tpm Thiopurine S-methyltransferase in Pseudomonas aeruginosa

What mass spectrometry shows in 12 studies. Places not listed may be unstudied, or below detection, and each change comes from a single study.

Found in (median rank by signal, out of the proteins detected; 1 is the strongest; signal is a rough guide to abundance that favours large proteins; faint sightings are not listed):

pellicle biofilm | no. 810 of 1800 (1 study)
cultured cells | no. 1400 of 2800 (12 studies, middle half 1000 to 1700)

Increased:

nutrient-replete growth vs 48 h nitrogen starvation, in Pseudomonas aeruginosa UCBPP-PA14 cells in MOPS minimal medium: 4x (n=4)

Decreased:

piperacillin (4 h) vs untreated 4 h control, in Pseudomonas aeruginosa clinical isolate LESB58 grown in cation-adjusted Mueller-Hinton broth: 1.5x (n=4)